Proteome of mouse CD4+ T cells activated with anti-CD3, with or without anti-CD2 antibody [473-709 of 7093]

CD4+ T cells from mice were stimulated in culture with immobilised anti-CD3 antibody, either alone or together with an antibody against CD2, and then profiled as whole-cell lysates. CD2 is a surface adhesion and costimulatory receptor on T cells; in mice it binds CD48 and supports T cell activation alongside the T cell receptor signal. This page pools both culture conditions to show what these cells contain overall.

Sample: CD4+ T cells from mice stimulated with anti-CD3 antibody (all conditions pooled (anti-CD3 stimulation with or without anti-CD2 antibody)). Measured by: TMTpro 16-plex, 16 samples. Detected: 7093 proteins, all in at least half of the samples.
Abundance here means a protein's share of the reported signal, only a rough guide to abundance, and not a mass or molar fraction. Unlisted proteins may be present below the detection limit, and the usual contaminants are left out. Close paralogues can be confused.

gene_name	name	share (ppm)
Parp14	Protein mono-ADP-ribosyltransferase PARP14	460
Ctcf	Transcriptional repressor CTCF	450
Park7	Parkinson disease protein 7 homolog	450
Birc6	Dual E2 ubiquitin-conjugating enzyme/E3 ubiquitin-protein ligase BIRC6	450
Arhgef6	Rho guanine nucleotide exchange factor 6	450
Gmps	GMP synthase [glutamine-hydrolyzing]	450
Rps24	Small ribosomal subunit protein eS24	450
Sec31a	Protein transport protein Sec31A	450
Trrap	Transformation/transcription domain-associated protein	450
Uba2	SUMO-activating enzyme subunit 2	450
Rrp12	RRP12-like protein	450
Rps18	Small ribosomal subunit protein uS13	450
Tcerg1	Transcription elongation regulator 1	450
Eif3l	Eukaryotic translation initiation factor 3 subunit L	450
Vars1	Valine--tRNA ligase	450
Srp72	Signal recognition particle subunit SRP72	450
Elavl1	ELAV-like protein 1	450
Cul4b	Cullin-4B	450
Rps17	Small ribosomal subunit protein eS17	440
Rasa3	Ras GTPase-activating protein 3	440
Ppid	Peptidyl-prolyl cis-trans isomerase D	440
Phgdh	D-3-phosphoglycerate dehydrogenase	440
Aqr	RNA helicase aquarius	440
Dnajc13	DnaJ heat shock protein family (Hsp40) member C13	440
Srp68	Signal recognition particle subunit SRP68	440
Mndal	Myeloid cell nuclear differentiation antigen-like protein	440
Eif2s1	Eukaryotic translation initiation factor 2 subunit 1	440
Hnrnpul1	Heterogeneous nuclear ribonucleoprotein U-like protein 1	440
Prkar1a	cAMP-dependent protein kinase type I-alpha regulatory subunit	440
Cdc37	Hsp90 co-chaperone Cdc37	440
Eif5a	Eukaryotic translation initiation factor 5A-1	440
Ywhag	14-3-3 protein gamma	440
Akap13	A-kinase anchor protein 13	440
Nup155	Nuclear pore complex protein Nup155	440
Gars1	Glycine--tRNA ligase	440
Flii	Protein flightless-1 homolog	440
Got1	Aspartate aminotransferase, cytoplasmic	440
Psmd13	26S proteasome non-ATPase regulatory subunit 13	440
Septin6	Septin-6	440
Hnrnph1	Heterogeneous nuclear ribonucleoprotein H	430
Lasp1	LIM and SH3 domain protein 1	430
Rock1	Rho-associated protein kinase 1	430
Rpl23	Large ribosomal subunit protein uL14	430
Edc4	Enhancer of mRNA-decapping protein 4	430
Satb1	DNA-binding protein SATB1	430
Ran/Rasl2-9	GTP-binding nuclear protein Ran	430
Dctn1	Dynactin subunit 1	430
Stat3	Signal transducer and activator of transcription 3	430
Uba6	Ubiquitin-like modifier-activating enzyme 6	430
Rps12	Small ribosomal subunit protein eS12	430
Cpsf1	Cleavage and polyadenylation specificity factor subunit 1	430
Paics	Bifunctional phosphoribosylaminoimidazole carboxylase/phosphoribosylaminoimidazole succinocarboxamide synthetase	430
Gstp1/Gstp2	Glutathione S-transferase P 1	430
Suclg2	Succinate--CoA ligase [GDP-forming] subunit beta, mitochondrial	430
Nat10	RNA cytidine acetyltransferase	430
Rps19	Small ribosomal subunit protein eS19	430
Usp7	Ubiquitin carboxyl-terminal hydrolase 7	430
Eif2s3x	Eukaryotic translation initiation factor 2 subunit 3, X-linked	430
Vdac2	Non-selective voltage-gated ion channel VDAC2	430
Ilf3	Interleukin enhancer-binding factor 3	430
Umps	Uridine 5'-monophosphate synthase	430
Psma7	Proteasome subunit alpha type-7	430
H2-K1	H-2 class I histocompatibility antigen, K-W28 alpha chain	430
Gtf2i	General transcription factor II-I	430
U2af2	Splicing factor U2AF 65 kDa subunit	420
Bin2	Bridging integrator 2	420
Fnbp1	Formin-binding protein 1	420
Srsf6	Serine/arginine-rich splicing factor 6	420
Cdc5l	Cell division cycle 5-like protein	420
Rpl10a	Large ribosomal subunit protein uL1	420
Dis3	Exosome complex exonuclease RRP44	420
Dld	Dihydrolipoyl dehydrogenase, mitochondrial	420
Mecp2	Methyl-CpG-binding protein 2	420
Bclaf1	Bcl-2-associated transcription factor 1	420
Diaph1	Protein diaphanous homolog 1	420
Lgals1	Galectin-1	420
Ago2	Protein argonaute-2	420
Prkca	Protein kinase C	420
Bzw1	eIF5-mimic protein 2	420
Lig1	DNA ligase 1	420
Arpc1b	Actin-related protein 2/3 complex subunit 1B	420
Ptk2b	Protein-tyrosine kinase 2-beta	420
Prep	Prolyl endopeptidase	420
Pdha1	Pyruvate dehydrogenase E1 component subunit alpha, somatic form, mitochondrial	420
Slc25a11	Mitochondrial 2-oxoglutarate/malate carrier protein	420
Hnrnpdl	Heterogeneous nuclear ribonucleoprotein D-like	420
Iqgap2	Ras GTPase-activating-like protein IQGAP2	420
Clip1	CAP-Gly domain-containing linker protein 1	420
Idh3a	Isocitrate dehydrogenase [NAD] subunit alpha, mitochondrial	420
Atxn2l	Ataxin 2-like	410
Rab1a	small monomeric GTPase	410
Dlat	Dihydrolipoyllysine-residue acetyltransferase component of pyruvate dehydrogenase complex, mitochondrial	410
Rnh1	Ribonuclease inhibitor	410
Abce1	ATP-binding cassette sub-family E member 1	410
Psma4	Proteasome subunit alpha type-4	410
Utrn	Utrophin	410
Septin1	Septin-1	410
Syncrip	Heterogeneous nuclear ribonucleoprotein Q	410
Sri	Sorcin	410
Eif4g2	Eukaryotic translation initiation factor 4 gamma 2	410
Itpr2	Inositol 1,4,5-trisphosphate-gated calcium channel ITPR2	410
Arid1a	AT-rich interactive domain-containing protein 1A	410
Pum3	Pumilio homolog 3	410
Pnn	Pinin	410
Caprin1	Caprin-1	410
Api5	Apoptosis inhibitor 5	410
Stt3a	Dolichyl-diphosphooligosaccharide--protein glycosyltransferase subunit STT3A	410
Gpd2	Glycerol-3-phosphate dehydrogenase, mitochondrial	410
Stag2	Cohesin subunit SA-2	410
Rpl10/Rpl10l	Large ribosomal subunit protein uL16	410
Cast	Calpastatin	410
Mvp	Major vault protein	410
Pold1	DNA polymerase delta catalytic subunit	400
Cmas	N-acylneuraminate cytidylyltransferase	400
Sars1	Serine--tRNA ligase, cytoplasmic	400
Thoc1	THO complex subunit 1	400
Adh5	Alcohol dehydrogenase class-3	400
Cyrib	CYFIP-related Rac1 interactor B	400
Wars1	Tryptophan--tRNA ligase, cytoplasmic	400
Hsd17b4	Peroxisomal multifunctional enzyme type 2	400
Septin7	Septin-7	400
Pgd	6-phosphogluconate dehydrogenase, decarboxylating	400
Glyr1	Cytokine-like nuclear factor N-PAC	400
Rdx	Radixin	400
Rad50	DNA repair protein RAD50	400
Gtpbp4	GTP-binding protein 4	400
Etf1	Eukaryotic peptide chain release factor subunit 1	400
Ephx1	Epoxide hydrolase 1	400
Myo9b	Myosin IXb	400
Vav1	Proto-oncogene vav	400
Nxf1	Nuclear RNA export factor 1	400
Rpl11	Large ribosomal subunit protein uL5	400
Pafah1b1	Platelet-activating factor acetylhydrolase IB subunit beta	400
Psma5	Proteasome subunit alpha type-5	400
Por	NADPH--cytochrome P450 reductase	400
Rpl28	Large ribosomal subunit protein eL28	390
Polr2b	DNA-directed RNA polymerase II subunit RPB2	390
Larp7	La-related protein 7	390
Ylpm1	YLP motif-containing protein 1	390
Aldh9a1	4-trimethylaminobutyraldehyde dehydrogenase	390
Letm1	Mitochondrial proton/calcium exchanger protein	390
Ddx19a	ATP-dependent RNA helicase DDX19A	390
Wdr75	WD repeat-containing protein 75	390
Pitpna	Phosphatidylinositol transfer protein alpha isoform	390
Slc25a4	ADP/ATP translocase 1	390
Crnkl1	Crooked neck-like protein 1	390
Ddx17	Probable ATP-dependent RNA helicase DDX17	390
Snx5	Sorting nexin-5	390
Gatad2a	Transcriptional repressor p66 alpha	390
Ddx18	ATP-dependent RNA helicase DDX18	390
Rigi	Antiviral innate immune response receptor RIG-I	390
Psmc1	26S proteasome regulatory subunit 4	390
Adsl	Adenylosuccinate lyase	390
Ap3b1	AP-3 complex subunit beta-1	390
Arpc3	Actin-related protein 2/3 complex subunit 3	390
Rbm25	RNA-binding protein 25	390
Znf638	Zinc finger protein 638	390
Eif2s2	Eukaryotic translation initiation factor 2 subunit 2	390
Coro7	Coronin-7	390
Myo18a	Unconventional myosin-XVIIIa	390
Supt6h	Transcription elongation factor SPT6	390
Cox4i1	Cytochrome c oxidase subunit 4 isoform 1, mitochondrial	390
Ivd	Isovaleryl-CoA dehydrogenase, mitochondrial	390
Prkdc	DNA-dependent protein kinase catalytic subunit	380
Rtcb	RNA-splicing ligase RtcB homolog	380
Ap2a1	AP-2 complex subunit alpha-1	380
Arhgap25	Rho GTPase-activating protein 25	380
Cul1	Cullin-1	380
Rpl8	Large ribosomal subunit protein uL2	380
Aimp1	Aminoacyl tRNA synthase complex-interacting multifunctional protein 1	380
Anxa2	Annexin A2	380
Rpl15	Large ribosomal subunit protein eL15	380
Fyb1	FYN-binding protein 1	380
Actc1/Actg2/Acta1/…	Actin, alpha cardiac muscle 1	380
Strap	Serine-threonine kinase receptor-associated protein	380
Prdx3	Thioredoxin-dependent peroxide reductase, mitochondrial	380
Ahctf1	Protein ELYS	380
Qars1	Glutamine--tRNA ligase	380
Rbm3	RNA-binding protein 3	380
Rpl14	Large ribosomal subunit protein eL14	380
Alyref	THO complex subunit 4	380
Mical1	[F-actin]-monooxygenase MICAL1	380
Brd4	Bromodomain-containing protein 4	380
Raver1	Ribonucleoprotein PTB-binding 1	380
Dcps	m7GpppX diphosphatase	380
Nipbl	Nipped-B-like protein	380
Eml4	Echinoderm microtubule-associated protein-like 4	380
Hdgf	Hepatoma-derived growth factor	380
Vdac3	Non-selective voltage-gated ion channel VDAC3	380
Acaa2	3-ketoacyl-CoA thiolase, mitochondrial	380
Epb41l2	Band 4.1-like protein 2	370
Iars2	Isoleucine--tRNA ligase, mitochondrial	370
H2-L	H-2 class I histocompatibility antigen, L-D alpha chain	370
Nsfl1c	NSFL1 cofactor p47	370
Tpm3-rs7	Tropomyosin 3, related sequence 7	370
Raly	RNA-binding protein Raly	370
Plcg2	1-phosphatidylinositol 4,5-bisphosphate phosphodiesterase gamma-2	370
Hspe1	10 kDa heat shock protein, mitochondrial	370
Prpf31	U4/U6 small nuclear ribonucleoprotein Prp31	370
Ahsa1	Activator of 90 kDa heat shock protein ATPase homolog 1	370
Pdhb	Pyruvate dehydrogenase E1 component subunit beta, mitochondrial	370
Bcap31	B-cell receptor-associated protein 31	370
Abcf2	ATP-binding cassette sub-family F member 2	370
Gbp9	Guanylate-binding protein 9	370
Rnf40	E3 ubiquitin-protein ligase BRE1B	370
Swap70	Switch-associated protein 70	370
Rpl18a	Large ribosomal subunit protein eL20	370
Ints1	Integrator complex subunit 1	370
Rpl21	Large ribosomal subunit protein eL21	370
Rpl18	Large ribosomal subunit protein eL18	370
Prdx6	Peroxiredoxin-6	360
Tcea1	Transcription elongation factor A protein 1	360
Ccar1	Cell division cycle and apoptosis regulator protein 1	360
H2-Ab1	H-2 class II histocompatibility antigen, A-Q beta chain	360
Mpo	Myeloperoxidase	360
Tfam	Transcription factor A, mitochondrial	360
Rpl23a	Large ribosomal subunit protein uL23	360
Lap3	Cytosol aminopeptidase	360
Sympk	Symplekin	360
Eps15	Epidermal growth factor receptor substrate 15	360
Rpl29	Large ribosomal subunit protein eL29	360
Itsn2	Intersectin-2	360
Smarcc1	SWI/SNF complex subunit SMARCC1	360
Mapre1	Microtubule-associated protein RP/EB family member 1	360
Eif3d	Eukaryotic translation initiation factor 3 subunit D	360
Rps13	Small ribosomal subunit protein uS15	360
Pgm2	Phosphopentomutase	360
Sart1	U4/U6.U5 tri-snRNP-associated protein 1	360
Psma1	Proteasome subunit alpha type-1	360
Vwa5a	von Willebrand factor A domain-containing protein 5A	360
Blmh	Bleomycin hydrolase	360
Ogt	UDP-N-acetylglucosamine--peptide N-acetylglucosaminyltransferase 110 kDa subunit	350
Nherf1	Na(+)/H(+) exchange regulatory cofactor NHE-RF1	350
Snrpa1	U2 small nuclear ribonucleoprotein A'	350
Ptpn1	Tyrosine-protein phosphatase non-receptor type 1	350
Sin3a	Paired amphipathic helix protein Sin3a	350
Mta1	Metastasis-associated protein MTA1	350